Proteome of resting mouse OT-I effector cytotoxic T lymphocytes [1-337 of 6751]

Splenocytes from OT-I TCR-transgenic, Rag1-deficient mice were activated with the ovalbumin peptide SIINFEKL and expanded in IL-2 for about a week to give effector cytotoxic T lymphocytes. The cells were then kept for 4 h on uncoated plates with DMSO vehicle, without TCR stimulation, before whole-cell proteome profiling.

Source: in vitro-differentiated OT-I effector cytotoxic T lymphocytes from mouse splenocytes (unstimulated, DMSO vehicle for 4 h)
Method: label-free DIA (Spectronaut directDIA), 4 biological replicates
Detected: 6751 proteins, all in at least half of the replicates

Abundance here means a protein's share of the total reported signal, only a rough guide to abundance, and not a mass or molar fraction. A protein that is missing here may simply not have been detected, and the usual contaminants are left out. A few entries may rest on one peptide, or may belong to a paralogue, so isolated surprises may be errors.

Actg1 (Actin, cytoplasmic 2) [P63260]: 6.2%; H2bc7 (Histone H2B type 1-F/J/L) [P10853]: 2.8%; H4c1 (Histone H4) [P62806]: 2.4%; Gapdh (Glyceraldehyde-3-phosphate dehydrogenase) [P16858]: 2.4%; Vim (Vimentin) [P20152]: 2.1%; H2ac4/H2ac6/H2ac7/… (Histone H2A type 1-B) [C0HKE1]: 1.6%; Eno1 (Alpha-enolase) [P17182]: 1.6%; Pkm (Pyruvate kinase PKM) [P52480]: 1.5%; Eef1a1 (Elongation factor 1-alpha 1) [P10126]: 1.4%; Pgk1 (Phosphoglycerate kinase 1) [P09411]: 1.2%; Gzmb (Granzyme B(G,H)) [P04187]: 1.1%; Tuba1b (Tubulin alpha-1B chain) [P05213]: 1.1%; Hsp90ab1 (Heat shock protein HSP 90-beta) [P11499]: 1.1%; H3c1 (Histone H3.1) [P68433]: 0.94%; Ldha (L-lactate dehydrogenase A chain) [P06151]: 0.91%; H1-3 (Histone H1.3) [P43277]: 0.9%; Lcp1 (Plastin-2) [Q61233]: 0.89%; Aldoa (Fructose-bisphosphate aldolase A) [P05064]: 0.89%; Ppia (Peptidyl-prolyl cis-trans isomerase A) [P17742]: 0.77%; Tubb4b (Tubulin beta-4B chain) [P68372]: 0.72%; Eef2 (Elongation factor 2) [P58252]: 0.6%.
Hspa8 (Heat shock cognate 71 kDa protein) [P63017]: 0.56%; Pfn1 (Profilin-1) [P62962]: 0.52%; Tpi1 (Triosephosphate isomerase) [P17751]: 0.47%; Myh9 (Myosin-9) [Q8VDD5]: 0.45%; Lgals1 (Galectin-1) [P16045]: 0.42%; Ncl (Nucleolin) [P09405]: 0.41%; Rps27a (Ubiquitin-ribosomal protein eS31 fusion protein) [P62983]: 0.39%; Atp5f1b (ATP synthase F(1) complex catalytic subunit beta, mitochondrial) [P56480]: 0.39%; Hsp90b1 (Endoplasmin) [P08113]: 0.37%; Pdia3 (Protein disulfide-isomerase A3) [P27773]: 0.35%; Pgam1 (Phosphoglycerate mutase 1) [Q9DBJ1]: 0.35%; Cfl1 (Cofilin-1) [P18760]: 0.34%; H1-5 (Histone H1.5) [P43276]: 0.34%; Hspa5 (Endoplasmic reticulum chaperone BiP) [P20029]: 0.34%; Eif4a1 (Eukaryotic initiation factor 4A-I) [P60843]: 0.33%; Rps3 (Small ribosomal subunit protein uS3) [P62908]: 0.31%; Hsp90aa1 (Heat shock protein HSP 90-alpha) [P07901]: 0.31%; Anxa6 (Annexin A6) [P14824]: 0.3%; Hnrnpu (Heterogeneous nuclear ribonucleoprotein U) [Q8VEK3]: 0.3%; Coro1a (Coronin-1A) [O89053]: 0.3%; Anxa2 (Annexin A2) [P07356]: 0.28%.
Atp5f1a (ATP synthase F(1) complex subunit alpha, mitochondrial) [Q03265]: 0.28%; Npm1 (Nucleophosmin) [Q61937]: 0.28%; Tagln2 (Transgelin-2) [Q9WVA4]: 0.27%; Tkt (Transketolase) [P40142]: 0.26%; Nme2 (Nucleoside diphosphate kinase B) [Q01768]: 0.25%; Hnrnpk (Heterogeneous nuclear ribonucleoprotein K) [P61979]: 0.24%; Mbnl1 (Muscleblind-like protein 1) [Q9JKP5]: 0.24%; Slc25a5 (ADP/ATP translocase 2) [P51881]: 0.24%; Rpl4 (Large ribosomal subunit protein uL4) [Q9D8E6]: 0.24%; Hnrnpa2b1 (Heterogeneous nuclear ribonucleoproteins A2/B1) [O88569]: 0.24%; Eno2 (Gamma-enolase) [P17183]: 0.23%; Calr (Calreticulin) [P14211]: 0.23%; Hspd1 (60 kDa heat shock protein, mitochondrial) [P63038]: 0.22%; Fasn (Fatty acid synthase) [P19096]: 0.22%; Rack1 (Small ribosomal subunit protein RACK1) [P68040]: 0.22%; Hspa9 (Stress-70 protein, mitochondrial) [P38647]: 0.21%; Rps4x (Small ribosomal subunit protein eS4) [P62702]: 0.21%; Mif (Macrophage migration inhibitory factor) [P34884]: 0.21%; Mdh2 (Malate dehydrogenase, mitochondrial) [P08249]: 0.21%; Rpsa (Small ribosomal subunit protein uS2) [P14206]: 0.2%; Gpi (Glucose-6-phosphate isomerase) [P06745]: 0.19%.
Vcp (Transitional endoplasmic reticulum ATPase) [Q01853]: 0.19%; H1-4 (Histone H1.4) [P43274]: 0.19%; Ran (GTP-binding nuclear protein Ran) [P62827]: 0.19%; Actb (Actin, cytoplasmic 1) [P60710]: 0.18%; Rps9 (Small ribosomal subunit protein uS4) [Q6ZWN5]: 0.18%; Rps3a (Small ribosomal subunit protein eS1) [P97351]: 0.18%; Eno3 (Beta-enolase) [P21550]: 0.18%; Rpl7a (Large ribosomal subunit protein eL8) [P12970]: 0.18%; Ikzf2 (Zinc finger protein Helios) [P81183]: 0.18%; Rpl7 (Large ribosomal subunit protein uL30) [P14148]: 0.18%; Ptma (Prothymosin alpha) [P26350]: 0.18%; Eif5a (Eukaryotic translation initiation factor 5A-1) [P63242]: 0.17%; Prdx1 (Peroxiredoxin-1) [P35700]: 0.17%; Uba1 (Ubiquitin-like modifier-activating enzyme 1) [Q02053]: 0.17%; Hnrnpa3 (Heterogeneous nuclear ribonucleoprotein A3) [Q8BG05]: 0.17%; Ywhaz (14-3-3 protein zeta/delta) [P63101]: 0.17%; Arhgdia (Rho GDP-dissociation inhibitor 1) [Q99PT1]: 0.17%; Hspa4 (Heat shock 70 kDa protein 4) [Q61316]: 0.16%; Hnrnpm (Heterogeneous nuclear ribonucleoprotein M) [Q9D0E1]: 0.16%; Rpl6 (Large ribosomal subunit protein eL6) [P47911]: 0.16%; Rps2 (Small ribosomal subunit protein uS5) [P25444]: 0.16%.
Thy1 (Thy-1 membrane glycoprotein) [P01831]: 0.16%; Rps16 (Small ribosomal subunit protein uS9) [P14131]: 0.16%; Rplp0 (Large ribosomal subunit protein uL10) [P14869]: 0.16%; Phgdh (D-3-phosphoglycerate dehydrogenase) [Q61753]: 0.16%; Cltc (Clathrin heavy chain 1) [Q68FD5]: 0.16%; Rps18 (Small ribosomal subunit protein uS13) [P62270]: 0.15%; Ywhab (14-3-3 protein beta/alpha) [Q9CQV8]: 0.15%; Pfkp (ATP-dependent 6-phosphofructokinase, platelet type) [Q9WUA3]: 0.15%; Gzma (Granzyme A) [P11032]: 0.15%; Ahnak (AHNAK nucleoprotein (desmoyokin)) [E9Q616]: 0.15%; Pcna (Proliferating cell nuclear antigen) [P17918]: 0.15%; Top2a (DNA topoisomerase 2-alpha) [Q01320]: 0.15%; Cct8 (T-complex protein 1 subunit theta) [P42932]: 0.14%; Rpl3 (Large ribosomal subunit protein uL3) [P27659]: 0.14%; P4hb (Protein disulfide-isomerase) [P09103]: 0.14%; Plec (Plectin) [Q9QXS1]: 0.14%; Eef1g (Elongation factor 1-gamma) [Q9D8N0]: 0.14%; Tln1 (Talin-1) [P26039]: 0.14%; Cct2 (T-complex protein 1 subunit beta) [P80314]: 0.14%; Macroh2a1 (Core histone macro-H2A.1) [Q9QZQ8]: 0.14%; Cct4 (T-complex protein 1 subunit delta) [P80315]: 0.13%.
Mybbp1a (Myb-binding protein 1A) [Q7TPV4]: 0.13%; H1-2 (Histone H1.2) [P15864]: 0.13%; Hnrnpa1 (Heterogeneous nuclear ribonucleoprotein A1) [P49312]: 0.13%; Got2 (Aspartate aminotransferase, mitochondrial) [P05202]: 0.13%; Rps8 (Small ribosomal subunit protein eS8) [P62242]: 0.13%; Ddx39a (ATP-dependent RNA helicase DDX39A) [Q8VDW0]: 0.13%; Rpl13 (Large ribosomal subunit protein eL13) [P47963]: 0.13%; Cct3 (T-complex protein 1 subunit gamma) [P80318]: 0.13%; Ywhae (14-3-3 protein epsilon) [P62259]: 0.13%; Eif3e (Eukaryotic translation initiation factor 3 subunit E) [P60229]: 0.13%; Ero1a (ERO1-like protein alpha) [Q8R180]: 0.12%; Dars1 (Aspartate--tRNA ligase, cytoplasmic) [Q922B2]: 0.12%; Tubb5 (Tubulin beta-5 chain) [P99024]: 0.12%; Snd1 (Staphylococcal nuclease domain-containing protein 1) [Q78PY7]: 0.12%; Shmt2 (Serine hydroxymethyltransferase, mitochondrial) [Q9CZN7]: 0.12%; H1-1 (Histone H1.1) [P43275]: 0.12%; Atic (Bifunctional purine biosynthesis protein ATIC) [Q9CWJ9]: 0.12%; Rplp2 (Large ribosomal subunit protein P2) [P99027]: 0.12%; Aco2 (Aconitate hydratase, mitochondrial) [Q99KI0]: 0.12%; Rdx (Radixin) [P26043]: 0.11%; Vars1 (Valine--tRNA ligase) [Q9Z1Q9]: 0.11%.
Rpl27 (Large ribosomal subunit protein eL27) [P61358]: 0.11%; Canx (Calnexin) [P35564]: 0.11%; Pabpc1 (Polyadenylate-binding protein 1) [P29341]: 0.11%; Pa2g4 (Proliferation-associated protein 2G4) [P50580]: 0.11%; Ddx21 (Nucleolar RNA helicase 2) [Q9JIK5]: 0.11%; Rpl18 (Large ribosomal subunit protein eL18) [P35980]: 0.11%; Arhgdib (Rho GDP-dissociation inhibitor 2) [Q61599]: 0.11%; Eif3a (Eukaryotic translation initiation factor 3 subunit A) [P23116]: 0.11%; Rps6 (Small ribosomal subunit protein eS6) [P62754]: 0.11%; Rps11 (Small ribosomal subunit protein uS17) [P62281]: 0.11%; Nipbl (Nipped-B-like protein) [Q6KCD5]: 0.11%; Actr3 (Actin-related protein 3) [Q99JY9]: 0.1%; Msn (Moesin) [P26041]: 0.1%; Ddx17 (Probable ATP-dependent RNA helicase DDX17) [Q501J6]: 0.1%; Rps7 (Small ribosomal subunit protein eS7) [P62082]: 0.1%; Ddx5 (Probable ATP-dependent RNA helicase DDX5) [Q61656]: 0.1%; Clic1 (Chloride intracellular channel protein 1) [Q9Z1Q5]: 0.1%; Tubb2a (Tubulin beta-2A chain) [Q7TMM9]: 0.1%; Hnrnpl (Heterogeneous nuclear ribonucleoprotein L) [Q8R081]: 0.1%; Actn4 (Alpha-actinin-4) [P57780]: 0.1%; Tcp1 (T-complex protein 1 subunit alpha) [P11983]: 0.1%.
Rpl12 (Large ribosomal subunit protein uL11) [P35979]: 0.1%; Lmnb1 (Lamin-B1) [P14733]: 0.1%; Rpl13a (Large ribosomal subunit protein uL13) [P19253]: 0.1%; Tpm3 (Tropomyosin alpha-3 chain) [P21107]: 0.099%; Cad (Multifunctional protein CAD) [B2RQC6]: 0.098%; Hmgb2 (High mobility group protein B2) [P30681]: 0.097%; Dync1h1 (Cytoplasmic dynein 1 heavy chain 1) [Q9JHU4]: 0.097%; Rps13 (Small ribosomal subunit protein uS15) [P62301]: 0.097%; Rpl23 (Large ribosomal subunit protein uL14) [P62830]: 0.095%; Itgal (Integrin alpha-L) [P24063]: 0.095%; Hnrnph1 (Heterogeneous nuclear ribonucleoprotein H) [O35737]: 0.095%; Psme1 (Proteasome activator complex subunit 1) [P97371]: 0.095%; Rps5 (Small ribosomal subunit protein uS7) [P97461]: 0.093%; Ppib (Peptidyl-prolyl cis-trans isomerase B) [P24369]: 0.092%; Cct6a (T-complex protein 1 subunit zeta) [P80317]: 0.092%; Rpl5 (Large ribosomal subunit protein uL18) [P47962]: 0.092%; Serbp1 (SERPINE1 mRNA-binding protein 1) [Q9CY58]: 0.092%; Cct7 (T-complex protein 1 subunit eta) [P80313]: 0.091%; Stip1 (Stress-induced-phosphoprotein 1) [Q60864]: 0.091%; Rpl8 (Large ribosomal subunit protein uL2) [P62918]: 0.091%; Vdac1 (Non-selective voltage-gated ion channel VDAC1) [Q60932]: 0.09%.
Hspe1 (10 kDa heat shock protein, mitochondrial) [Q64433]: 0.089%; Mthfd1l (Monofunctional C1-tetrahydrofolate synthase, mitochondrial) [Q3V3R1]: 0.089%; Pcbp2 (Poly(rC)-binding protein 2) [Q61990]: 0.089%; Ptbp1 (Polypyrimidine tract-binding protein 1) [P17225]: 0.088%; Rps19 (Small ribosomal subunit protein eS19) [Q9CZX8]: 0.088%; Ahcy (Adenosylhomocysteinase) [P50247]: 0.087%; Rac1 (Ras-related C3 botulinum toxin substrate 1) [P63001]: 0.086%; Cap1 (Adenylyl cyclase-associated protein 1) [P40124]: 0.086%; Esyt1 (Extended synaptotagmin-1) [Q3U7R1]: 0.086%; Hnrnpc (Heterogeneous nuclear ribonucleoproteins C1/C2) [Q9Z204]: 0.086%; Hspa1a (Heat shock 70 kDa protein 1A) [Q61696]: 0.086%; Rps14 (Small ribosomal subunit protein uS11) [P62264]: 0.086%; Ddx3x (ATP-dependent RNA helicase DDX3X) [Q62167]: 0.086%; Cct5 (T-complex protein 1 subunit epsilon) [P80316]: 0.086%; Mki67 (Proliferation marker protein Ki-67) [E9PVX6]: 0.085%; Rps10 (Small ribosomal subunit protein eS10) [P63325]: 0.085%; Rpl10a (Large ribosomal subunit protein uL1) [P53026]: 0.084%; Sfpq (Splicing factor, proline- and glutamine-rich) [Q8VIJ6]: 0.084%; Nop56 (Nucleolar protein 56) [Q9D6Z1]: 0.084%; Mcm5 (DNA replication licensing factor MCM5) [P49718]: 0.084%; Rps25 (Small ribosomal subunit protein eS25) [P62852]: 0.084%.
H2-D1 (H-2 class I histocompatibility antigen, D-B alpha chain) [P01899]: 0.084%; Kpnb1 (Importin subunit beta-1) [P70168]: 0.083%; Aldoc (Fructose-bisphosphate aldolase C) [P05063]: 0.083%; Rpl10 (Large ribosomal subunit protein uL16) [Q6ZWV3]: 0.082%; Prpf8 (Pre-mRNA-processing-splicing factor 8) [Q99PV0]: 0.082%; Ptprc (Receptor-type tyrosine-protein phosphatase C) [P06800]: 0.082%; Rpn1 (Dolichyl-diphosphooligosaccharide--protein glycosyltransferase subunit 1) [Q91YQ5]: 0.082%; Wdr1 (WD repeat-containing protein 1) [O88342]: 0.082%; Eprs1 (Bifunctional glutamate/proline--tRNA ligase) [Q8CGC7]: 0.082%; Fermt3 (Fermitin family homolog 3) [Q8K1B8]: 0.081%; Acly (ATP-citrate synthase) [Q91V92]: 0.081%; Rps12 (Small ribosomal subunit protein eS12) [P63323]: 0.08%; Cndp2 (Cytosolic non-specific dipeptidase) [Q9D1A2]: 0.079%; Rps15a (Small ribosomal subunit protein uS8) [P62245]: 0.079%; Rpl15 (Large ribosomal subunit protein eL15) [Q9CZM2]: 0.079%; Rpl27a (Large ribosomal subunit protein uL15) [P14115]: 0.079%; Rpl30 (Large ribosomal subunit protein eL30) [P62889]: 0.079%; Mcm3 (DNA replication licensing factor MCM3) [P25206]: 0.078%; Park7 (Parkinson disease protein 7 homolog) [Q99LX0]: 0.077%; Hmgb1 (High mobility group protein B1) [P63158]: 0.077%; Gdi2 (Rab GDP dissociation inhibitor beta) [Q61598]: 0.076%.
Rpl11 (Large ribosomal subunit protein uL5) [Q9CXW4]: 0.075%; Iqgap1 (Ras GTPase-activating-like protein IQGAP1) [Q9JKF1]: 0.074%; Capzb (F-actin-capping protein subunit beta) [P47757]: 0.074%; Rpl17 (Large ribosomal subunit protein uL22) [Q9CPR4]: 0.074%; Psat1 (Phosphoserine aminotransferase) [Q99K85]: 0.074%; Mcm7 (DNA replication licensing factor MCM7) [Q61881]: 0.074%; Rpl9 (Large ribosomal subunit protein uL6) [P51410]: 0.073%; Pdcd6ip (Programmed cell death 6-interacting protein) [Q9WU78]: 0.073%; Dhx9 (ATP-dependent RNA helicase A) [O70133]: 0.073%; Tmsb4x (Thymosin beta-4) [P20065]: 0.071%; Hk1 (Hexokinase-1) [P17710]: 0.071%; Rpl23a (Large ribosomal subunit protein uL23) [P62751]: 0.071%; Srsf1 (Serine/arginine-rich splicing factor 1) [Q6PDM2]: 0.071%; Mcm2 (DNA replication licensing factor MCM2) [P97310]: 0.071%; Pdia6 (Protein disulfide-isomerase A6) [Q922R8]: 0.071%; Pcbp1 (Poly(rC)-binding protein 1) [P60335]: 0.07%; Rpl14 (Large ribosomal subunit protein eL14) [Q9CR57]: 0.07%; Snrnp200 (U5 small nuclear ribonucleoprotein 200 kDa helicase) [Q6P4T2]: 0.07%; Vdac2 (Non-selective voltage-gated ion channel VDAC2) [Q60930]: 0.069%; Rpl18a (Large ribosomal subunit protein eL20) [P62717]: 0.069%; Capg (Macrophage-capping protein) [P24452]: 0.069%.
Phb2 (Prohibitin-2) [O35129]: 0.069%; H2-K1 (H-2 class I histocompatibility antigen, K-B alpha chain) [P01901]: 0.069%; Rpl28 (Large ribosomal subunit protein eL28) [P41105]: 0.069%; Sod1 (Superoxide dismutase [Cu-Zn]) [P08228]: 0.068%; Nono (Non-POU domain-containing octamer-binding protein) [Q99K48]: 0.068%; Smc2 (Structural maintenance of chromosomes protein 2) [Q8CG48]: 0.068%; Mcm6 (DNA replication licensing factor MCM6) [P97311]: 0.068%; Pdia4 (Protein disulfide-isomerase A4) [P08003]: 0.067%; Cs (Citrate synthase, mitochondrial) [Q9CZU6]: 0.067%; Trim28 (Transcription intermediary factor 1-beta) [Q62318]: 0.066%; Gars1 (Glycine--tRNA ligase) [Q9CZD3]: 0.066%; Rpl22 (Large ribosomal subunit protein eL22) [P67984]: 0.066%; Tfrc (Transferrin receptor protein 1) [Q62351]: 0.066%; Txn (Thioredoxin) [P10639]: 0.065%; Dpysl2 (Dihydropyrimidinase-related protein 2) [O08553]: 0.065%; Rpl26 (Large ribosomal subunit protein uL24) [P61255]: 0.065%; Ganab (Neutral alpha-glucosidase AB) [Q8BHN3]: 0.065%; Arpc2 (Actin-related protein 2/3 complex subunit 2) [Q9CVB6]: 0.065%; Rps17 (Small ribosomal subunit protein eS17) [P63276]: 0.064%; Impdh2 (Inosine-5'-monophosphate dehydrogenase 2) [P24547]: 0.064%; Cog3 (Conserved oligomeric Golgi complex subunit 3) [Q8CI04]: 0.064%.
Rpl35a (Large ribosomal subunit protein eL33) [O55142]: 0.064%; Tecpr1 (Tectonin beta-propeller repeat-containing protein 1) [Q80VP0]: 0.063%; Prdx5 (Peroxiredoxin-5, mitochondrial) [P99029]: 0.063%; Hibadh (3-hydroxyisobutyrate dehydrogenase, mitochondrial) [Q99L13]: 0.061%; Ehd4 (EH domain-containing protein 4) [Q9EQP2]: 0.06%; Tmpo (Lamina-associated polypeptide 2, isoforms beta/delta/epsilon/gamma) [Q61029]: 0.06%; Eef1d (Elongation factor 1-delta) [P57776]: 0.059%; Tapbp (Tapasin) [Q9R233]: 0.059%; Fbl (rRNA 2'-O-methyltransferase fibrillarin) [P35550]: 0.059%; Hnrnpf (Heterogeneous nuclear ribonucleoprotein F) [Q9Z2X1]: 0.059%; Hnrnpab (Heterogeneous nuclear ribonucleoprotein A/B) [Q99020]: 0.059%; Mthfd1 (C-1-tetrahydrofolate synthase, cytoplasmic) [Q922D8]: 0.059%; Myh11 (Myosin-11) [O08638]: 0.058%; Nsun2 (RNA cytosine C(5)-methyltransferase NSUN2) [Q1HFZ0]: 0.058%; Septin9 (Septin-9) [Q80UG5]: 0.058%; Actr2 (Actin-related protein 2) [P61161]: 0.058%; Phb1 (Prohibitin 1) [P67778]: 0.058%; Rpl24 (Large ribosomal subunit protein eL24) [Q8BP67]: 0.058%; Eif3b (Eukaryotic translation initiation factor 3 subunit B) [Q8JZQ9]: 0.057%; Stat1 (Signal transducer and activator of transcription 1) [P42225]: 0.057%; Rps28 (Small ribosomal subunit protein eS28) [P62858]: 0.057%.
Rps20 (Small ribosomal subunit protein uS10) [P60867]: 0.057%; Psmd1 (26S proteasome non-ATPase regulatory subunit 1) [Q3TXS7]: 0.057%; Cdc42 (Cell division control protein 42 homolog) [P60766]: 0.057%; Lonp1 (Lon protease homolog, mitochondrial) [Q8CGK3]: 0.056%; Arpc1b (Actin-related protein 2/3 complex subunit 1B) [Q9WV32]: 0.056%; Lars1 (Leucine--tRNA ligase, cytoplasmic) [Q8BMJ2]: 0.056%; Rpl31 (Large ribosomal subunit protein eL31) [P62900]: 0.055%; Arpc4 (Actin-related protein 2/3 complex subunit 4) [P59999]: 0.055%; Anp32b (Acidic leucine-rich nuclear phosphoprotein 32 family member B) [Q9EST5]: 0.055%; Eftud2 (116 kDa U5 small nuclear ribonucleoprotein component) [O08810]: 0.054%; Ppp2r1a (Serine/threonine-protein phosphatase 2A 65 kDa regulatory subunit A alpha isoform) [Q76MZ3]: 0.054%; Pgm1 (Phosphoglucomutase-1) [Q9D0F9]: 0.054%; Sf3b1 (Splicing factor 3B subunit 1) [Q99NB9]: 0.053%; Slc25a3 (Solute carrier family 25 member 3) [Q8VEM8]: 0.053%; Nars1 (Asparagine--tRNA ligase, cytoplasmic) [Q8BP47]: 0.053%; Psma1 (Proteasome subunit alpha type-1) [Q9R1P4]: 0.052%; Mcm4 (DNA replication licensing factor MCM4) [P49717]: 0.052%; Nup210 (Nuclear pore membrane glycoprotein 210) [Q9QY81]: 0.052%; Anp32a (Acidic leucine-rich nuclear phosphoprotein 32 family member A) [O35381]: 0.052%; Syncrip (Heterogeneous nuclear ribonucleoprotein Q) [Q7TMK9]: 0.052%; Hk2 (Hexokinase-2) [O08528]: 0.051%.
Stmn1 (Stathmin) [P54227]: 0.051%; Pgd (6-phosphogluconate dehydrogenase, decarboxylating) [Q9DCD0]: 0.051%; Psme2 (Proteasome activator complex subunit 2) [P97372]: 0.051%; Myo1g (Unconventional myosin-Ig) [Q5SUA5]: 0.051%; Hsdl2 (Hydroxysteroid dehydrogenase-like protein 2) [Q2TPA8]: 0.051%; Eif2s1 (Eukaryotic translation initiation factor 2 subunit 1) [Q6ZWX6]: 0.05%; Sub1 (Activated RNA polymerase II transcriptional coactivator p15) [P11031]: 0.05%; Sf3b3 (Splicing factor 3B subunit 3) [Q921M3]: 0.05%; Dnmt1 (DNA (cytosine-5)-methyltransferase 1) [P13864]: 0.05%; Arf1 (ADP-ribosylation factor 1) [P84078]: 0.05%; Itgb2 (Integrin beta-2) [P11835]: 0.05%; Set (Protein SET) [Q9EQU5]: 0.05%; Myl12b (Myosin regulatory light chain 12B) [Q3THE2]: 0.049%; Lbr (Delta(14)-sterol reductase LBR) [Q3U9G9]: 0.049%; Mdh1 (Malate dehydrogenase, cytoplasmic) [P14152]: 0.049%; Ruvbl2 (RuvB-like 2) [Q9WTM5]: 0.049%; Pebp1 (Phosphatidylethanolamine-binding protein 1) [P70296]: 0.049%; Tpr (Nucleoprotein TPR) [F6ZDS4]: 0.049%; Ybx1 (Y-box-binding protein 1) [P62960]: 0.049%; Myh10 (Myosin-10) [Q61879]: 0.048%; Eef1a2 (Elongation factor 1-alpha 2) [P62631]: 0.048%.
Rpl34 (Large ribosomal subunit protein eL34) [Q9D1R9]: 0.048%; Sptan1 (Spectrin alpha chain, non-erythrocytic 1) [P16546]: 0.048%; Khsrp (Far upstream element-binding protein 2) [Q3U0V1]: 0.048%; Rars1 (Arginine--tRNA ligase, cytoplasmic) [Q9D0I9]: 0.048%; Gart (Trifunctional purine biosynthetic protein adenosine-3) [Q64737]: 0.048%; Aldh18a1 (Delta-1-pyrroline-5-carboxylate synthase) [Q9Z110]: 0.048%; Sec31a (Protein transport protein Sec31A) [Q3UPL0]: 0.048%; Atp1a1 (Sodium/potassium-transporting ATPase subunit alpha-1) [Q8VDN2]: 0.047%; Mars1 (Methionine--tRNA ligase, cytoplasmic) [Q68FL6]: 0.047%; Eif4a3 (Eukaryotic initiation factor 4A-III) [Q91VC3]: 0.047%; Rpl19 (Large ribosomal subunit protein eL19) [P84099]: 0.047%; Eif3c (Eukaryotic translation initiation factor 3 subunit C) [Q8R1B4]: 0.047%; Rcc2 (Protein RCC2) [Q8BK67]: 0.047%; Ezr (Ezrin) [P26040]: 0.047%; Sars1 (Serine--tRNA ligase, cytoplasmic) [P26638]: 0.047%; Pabpc4 (Polyadenylate-binding protein) [Q6PHQ9]: 0.047%; Pfkl (ATP-dependent 6-phosphofructokinase, liver type) [P12382]: 0.047%; Chd4 (Chromodomain-helicase-DNA-binding protein 4) [Q6PDQ2]: 0.047%; Rps21 (Small ribosomal subunit protein eS21) [Q9CQR2]: 0.046%; Ass1 (Argininosuccinate synthase) [P16460]: 0.046%; Hsph1 (Heat shock protein 105 kDa) [Q61699]: 0.046%.
Calm1/Calm2/Calm3 (Calmodulin-1) [P0DP26]: 0.046%.

Glycolytic enzymes, histones, cytoskeletal proteins and chaperones dominate the list, as expected for proliferating lymphocytes. The leukocyte-specific actin regulators plastin-2 and coronin-1A rank high. Granzyme B is among the most abundant proteins, which fits effector CTLs that carry preformed cytolytic granules.